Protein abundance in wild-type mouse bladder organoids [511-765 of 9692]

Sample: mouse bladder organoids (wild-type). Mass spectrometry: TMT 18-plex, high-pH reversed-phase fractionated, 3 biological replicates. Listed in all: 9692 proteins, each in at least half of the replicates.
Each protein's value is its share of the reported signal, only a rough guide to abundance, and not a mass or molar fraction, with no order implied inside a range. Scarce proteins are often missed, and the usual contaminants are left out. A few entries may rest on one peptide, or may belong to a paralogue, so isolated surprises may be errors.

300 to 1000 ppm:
3-ketoacyl-CoA thiolase, mitochondrial (Acaa2); Acetyl-CoA acetyltransferase, mitochondrial (Acat1); Adenylosuccinate lyase (Adsl); Adenylosuccinate synthetase isozyme 2 (Adss2); Activator of 90 kDa heat shock protein ATPase homolog 1 (Ahsa1); A-kinase anchor protein 9 (Akap9); Acidic leucine-rich nuclear phosphoprotein 32 family member A (Anp32a); AP-2 complex subunit mu (Ap2m1); Acyl-peptide hydrolase (Apeh); Coatomer subunit delta (Arcn1); ADP-ribosylation factor 4 (Arf4); Rho guanine nucleotide exchange factor 1 (Arhgef1); Actin-related protein 2/3 complex subunit 3 (Arpc3); Asparagine synthetase [glutamine-hydrolyzing] (Asns); ATPase family AAA domain-containing protein 3A (Atad3a); ATP synthase F(1) complex subunit epsilon, mitochondrial (Atp5f1e); V-type proton ATPase catalytic subunit A (Atp6v1a); Ataxin-2-like protein (Atxn2l); Brain acid soluble protein 1 (Basp1); Calcium-binding protein 39 (Cab39); F-actin-capping protein subunit beta (Capzb); Caspase-3 (Casp3); Protein CDV3 (Cdv3); Chloride intracellular channel protein 1 (Clic1); Clusterin (Clu); Cytosolic non-specific dipeptidase (Cndp2); Collagen alpha-1(XVII) chain (Col17a1).
Coactosin-like protein (Cotl1); Casein kinase I isoform alpha (Csnk1a1); Cullin-4B (Cul4b); Dynactin subunit 2 (Dctn2); DnaJ heat shock protein family (Hsp40) member C13 (Dnajc13); Dynamin-1-like protein (Dnm1l); Dedicator of cytokinesis protein 1 (Dock1); Dihydropyrimidinase-related protein 2 (Dpysl2); Dystonin (Dst); Proteasome adapter and scaffold protein ECM29 (Ecpas); 116 kDa U5 small nuclear ribonucleoprotein component (Eftud2); Eukaryotic translation initiation factor 2 subunit 3, X-linked (Eif2s3x); Eukaryotic translation initiation factor 4H (Eif4h); Eukaryotic translation initiation factor 5 (Eif5); Eukaryotic translation initiation factor 5A-1 (Eif5a); Endonuclease domain-containing 1 protein (Endod1); ELKS/Rab6-interacting/CAST family member 1 (Erc1); Electron transfer flavoprotein subunit alpha, mitochondrial (Etfa); Constitutive coactivator of PPAR-gamma-like protein 1 (FAM120A); Protein flightless-1 homolog (Flii); Far upstream element-binding protein 1 (Fubp1); Ras GTPase-activating protein-binding protein 1 (G3bp1); Golgi apparatus protein 1 (Glg1); GMP synthase [glutamine-hydrolyzing] (Gmps); Golgin subfamily A member 4 (Golga4); Histone H1.4 (H1-4); Histone H2B type 2-B (H2bc18).
Histidine--tRNA ligase, cytoplasmic (Hars1); Host cell factor 1 (Hcfc1); Hepatoma-derived growth factor (Hdgf); High mobility group protein B1 (Hmgb1); Heterogeneous nuclear ribonucleoprotein A3 (Hnrnpa3); Heterogeneous nuclear ribonucleoprotein A/B (Hnrnpab); Heterochromatin protein 1-binding protein 3 (Hp1bp3); Heat shock protein 105 kDa (Hsph1); Cation-independent mannose-6-phosphate receptor (Igf2r); Importin-7 (Ipo7); Integrin alpha-2 (Itga2); Integrin alpha-3 (Itga3); Integrin beta-1 (Itgb1); Kinesin light chain (Klc1); Keratin, type II cytoskeletal 8 (Krt8); Vesicular integral-membrane protein VIP36 (Lman2); Matrin-3 (Matr3); DNA replication licensing factor MCM7 (Mcm7); Proliferation marker protein Ki-67 (Mki67); DNA mismatch repair protein Msh6 (Msh6); Protein LYRIC (Mtdh); Myosin-10 (Myh10); Unconventional myosin-Ic (Myo1c); Unconventional myosin-Ie (Myo1e); N-alpha-acetyltransferase 25, NatB auxiliary subunit (Naa25); Nuclear autoantigenic sperm protein (Nasp); Nck-associated protein 1 (Nckap1).
NADH-ubiquinone oxidoreductase 75 kDa subunit, mitochondrial (Ndufs1); Na(+)/H(+) exchange regulatory cofactor NHE-RF1 (Nherf1); Vesicle-fusing ATPase (Nsf); Nucleobindin-1 (Nucb1); Nuclear pore complex protein Nup93 (Nup93); UDP-N-acetylglucosamine--peptide N-acetylglucosaminyltransferase 110 kDa subunit (Ogt); Obg-like ATPase 1 (Ola1); Succinyl-CoA:3-ketoacid coenzyme A transferase 1, mitochondrial (Oxct1); Polyadenylate-binding protein (Pabpc4); Platelet-activating factor acetylhydrolase IB subunit beta (Pafah1b1); Bifunctional phosphoribosylaminoimidazole carboxylase/phosphoribosylaminoimidazole succinocarboxamide synthetase (Paics); Bifunctional 3'-phosphoadenosine 5'-phosphosulfate synthase 1 (Papss1); Proliferating cell nuclear antigen (Pcna); Pyruvate dehydrogenase E1 component subunit alpha, somatic form, mitochondrial (Pdha1); Phosphatidylethanolamine-binding protein 1 (Pebp1); Prefoldin subunit 6 (Pfdn6); Plakophilin-1 (Pkp1); 1-phosphatidylinositol 4,5-bisphosphate phosphodiesterase beta-3 (Plcb3); 1-phosphatidylinositol 4,5-bisphosphate phosphodiesterase gamma-2 (Plcg2); Plexin-B2 (Plxnb2); Protein phosphatase 1 regulatory subunit 12A (Ppp1r12a); Peroxiredoxin-5, mitochondrial (Prdx5); Protein arginine N-methyltransferase 1 (Prmt1); Proteasome subunit alpha type-4 (Psma4); Proteasome subunit alpha type-7 (Psma7); 26S proteasome regulatory subunit 10B (Psmc6); Proteasome activator complex subunit 1 (Psme1).
Glycogen phosphorylase, brain form (Pygb); Ras-related protein Rab-7a (Rab7a); RNA-binding protein 3 (Rbm3); Protein RCC2 (Rcc2); Radixin (Rdx); Aminopeptidase B (Rnpep); Rho-associated protein kinase (Rock2); Large ribosomal subunit protein eL14 (Rpl14); Large ribosomal subunit protein eL37 (Rpl37); Large ribosomal subunit protein eL38 (Rpl38); Small ribosomal subunit protein uS19 (Rps15); Small ribosomal subunit protein uS10 (Rps20); Small ribosomal subunit protein eS21 (Rps21); Small ribosomal subunit protein eS25 (Rps25); Small ribosomal subunit protein eS28 (Rps28); Ribonucleoside-diphosphate reductase large subunit (Rrm1); Reticulon-4 (Rtn4); RuvB-like 2 (Ruvbl2); Phosphatidylinositol-3-phosphatase SAC1 (Sacm1l); SUMO-activating enzyme subunit 1 (Sae1); Succinate dehydrogenase [ubiquinone] flavoprotein subunit, mitochondrial (Sdha); SEC23-interacting protein (Sec23ip); Septin-2 (Septin2); Solute carrier family 12 member 2 (Slc12a2); Structural maintenance of chromosomes protein 4 (Smc4); Structural maintenance of chromosomes flexible hinge domain-containing protein 1 (Smchd1); sp[5].
Serine/arginine repetitive matrix protein 2 (Srrm2); Serrate RNA effector molecule homolog (Srrt); Dolichyl-diphosphooligosaccharide--protein glycosyltransferase subunit STT3A (Stt3a); Protein SGT1 homolog (Sugt1); Supervillin (Svil); Nesprin-2 (Syne2); Transmembrane emp24 domain-containing protein 10 (Tmed10); Transportin-1 (Tnpo1); DNA topoisomerase 1 (Top1); Thyroid hormone receptor interactor 11 (Trip11); SUMO-activating enzyme subunit 2 (Uba2); UTP--glucose-1-phosphate uridylyltransferase (Ugp2); Protein unc-45 homolog A (Unc45a); Cytochrome b-c1 complex subunit 7 (Uqcrb); Cytochrome b-c1 complex subunit 2, mitochondrial (Uqcrc2); General vesicular transport factor p115 (Uso1); Vasodilator-stimulated phosphoprotein (Vasp); Vacuolar protein sorting-associated protein 4B (Vps4b); Xaa-Pro aminopeptidase 1 (Xpnpep1); Tyrosine--tRNA ligase (Yars); 14-3-3 protein beta/alpha (Ywhab); Zinc finger CCCH domain-containing protein 15 (Zc3h15).

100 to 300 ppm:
Complex I assembly factor ACAD9, mitochondrial (Acad9); Fatty acid CoA ligase Acsl3 (Acsl3); Adenosine kinase (Adk); Adenylate kinase 2, mitochondrial (Ak2); AMP deaminase 2 (Ampd2); Ankyrin repeat domain-containing protein 17 (Ankrd17); V-type proton ATPase subunit B, brain isoform (Atp6v1b2); BAR/IMD domain-containing adapter protein 2 (Baiap2); eIF5-mimic protein 1 (Bzw2); Caldesmon 1 (Cald1); Catalase (Cat); Serine/threonine-protein kinase MRCK beta (Cdc42bpb); Charged multivesicular body protein 4b (Chmp4b); Cystatin-B (Cstb); C-terminal-binding protein 2 (Ctbp2); CTP synthase 1 (Ctps1); Cullin-5 (Cul5); Homeobox protein cut-like (Cux1); Cytoplasmic FMR1-interacting protein 1 (Cyfip1); DnaJ homolog subfamily C member 7 (Dnajc7); Elongation factor-like GTPase 1 (Efl1); EH domain-containing protein 4 (Ehd4); Eukaryotic translation initiation factor 3 subunit G (Eif3g); Endoplasmic reticulum resident protein 29 (Erp29); Endoplasmic reticulum resident protein 44 (Erp44); Protein FAM83H (Fam83h); Ras GTPase-activating protein-binding protein 2 (G3bp2).
Glutathione synthetase (Gss); Glutathione S-transferase Mu 1 (Gstm1); Hydroxymethylglutaryl-CoA synthase, cytoplasmic (Hmgcs1); High mobility group nucleosome-binding domain-containing protein 5 (Hmgn5); Helix-destabilizing protein (Hnrnpa1); Isocitrate dehydrogenase (Idh3b); Laminin subunit gamma-2 (Lamc2); Prolow-density lipoprotein receptor-related protein 1 (Lrp1); Myristoylated alanine-rich C-kinase substrate (Marcks); DNA replication licensing factor MCM4 (Mcm4); Macrophage migration inhibitory factor (Mif); Metastasis-associated protein MTA2 (Mta2); N-acetylneuraminate-9-phosphate synthase (Nans); Alpha-soluble NSF attachment protein (Napa); Cytochrome c oxidase subunit NDUFA4 (Ndufa4); Nuclear pore complex protein Nup153 (Nup153); Nucleoporin 205 (Nup205); Protein kinase C and casein kinase substrate in neurons protein 2 (Pacsin2); Poly [ADP-ribose] polymerase (Parp1); Programmed cell death protein 5 (Pdcd5); Pyruvate dehydrogenase E1 component subunit beta, mitochondrial (Pdhb); Sister chromatid cohesion protein PDS5 homolog A (Pds5a); Sister chromatid cohesion protein PDS5 homolog B (Pds5b); Phosphatidylinositol-binding clathrin assembly protein (Picalm); RelA-associated inhibitor (Ppp1r13l); Protein arginine N-methyltransferase 5 (Prmt5); Pre-mRNA-processing factor 40 homolog A (Prpf40a).
Protein PRRC2A (Prrc2a); PC4 and SFRS1-interacting protein (Psip1); Proteasome subunit beta type-7 (Psmb7); 26S proteasome non-ATPase regulatory subunit 4 (Psmd4); 26S proteasome non-ATPase regulatory subunit 7 (Psmd7); Prostaglandin reductase 1 (Ptgr1); Tyrosine-protein phosphatase non-receptor type 13 (Ptpn13); Ras-related protein Rab-5C (Rab5c); DNA repair protein RAD50 (Rad50); Ran GTPase-activating protein 1 (Rangap1); Histone-binding protein RBBP7 (Rbbp7); Transforming protein RhoA (Rhoa); Large ribosomal subunit protein eL31 (Rpl31); RNA-splicing ligase RtcB homolog (Rtcb); GTP-binding protein SAR1a (Sar1a); Small glutamine-rich tetratricopeptide repeat-containing protein alpha (Sgta); SH3 domain-containing kinase-binding protein 1 (Sh3kbp1); SWI/SNF complex subunit SMARCC1 (Smarcc1); SWI/SNF complex subunit SMARCC2 (Smarcc2); Structural maintenance of chromosomes protein 2 (Smc2); NHP2-like protein 1 (Snu13); Sorting nexin-2 (Snx2); Sorting nexin-5 (Snx5); sp[2]; Signal recognition particle subunit SRP54 (Srp54); Signal transducer and activator of transcription (Stat1); Stathmin (Stmn1).
Transcription elongation factor SPT5 (Supt5h); Transmembrane protein 43 (Tmem43); Lamina-associated polypeptide 2, isoforms alpha/zeta (Tmpo); Thioredoxin-related transmembrane protein 1 (Tmx1); Tropomyosin beta chain (Tpm2); E3 ubiquitin-protein ligase TRIP12 (Trip12); Tubulin alpha chain (Tuba4a); Alpha-taxilin (Txlna); Ubiquitin-conjugating enzyme E2 L3 (Ube2l3); Ubiquitin carboxyl-terminal hydrolase isozyme L3 (Uchl3); UDP-glucose 6-dehydrogenase (Ugdh); Ubiquitin carboxyl-terminal hydrolase 14 (Usp14); Outer mitochondrial membrane protein porin 2 (Vdac2); Vacuolar protein sorting-associated protein 35 (Vps35); von Willebrand factor A domain-containing protein 5A (Vwa5a); Serine/threonine-protein kinase WNK1 (Wnk1); Xanthine dehydrogenase/oxidase (Xdh).